== Pcdhga10 (Protocadherin gamma A10), Mus musculus [Q6DD96] ==

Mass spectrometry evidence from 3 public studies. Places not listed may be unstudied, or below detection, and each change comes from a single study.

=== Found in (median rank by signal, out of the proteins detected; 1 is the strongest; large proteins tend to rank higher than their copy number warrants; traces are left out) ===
• hippocampal neurons	no. 4600 of 8000 (1 study)
• cortical neurons	no. 5600 of 8600 (1 study)

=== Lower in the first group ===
• day 3 vs day 0 of reprogramming, wild-type — mouse embryonic fibroblasts and early iPSC colonies during reprogramming with Yamanaka factors — 5-fold (n=3)
• day 3 vs day 0 of reprogramming, CYLD-deficient — mouse embryonic fibroblasts and early iPSC colonies during reprogramming with Yamanaka factors — 5.6-fold (n=3)

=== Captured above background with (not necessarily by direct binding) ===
• anti-IgLON5 antibody-induced IgLON5 cluster proximity labeling vs control IgG labeling — primary hippocampal neurons from wild-type neonatal mice cultured to DIV12, biotinylated by antibody-guided proximity labeling — 4.4-fold (n=4)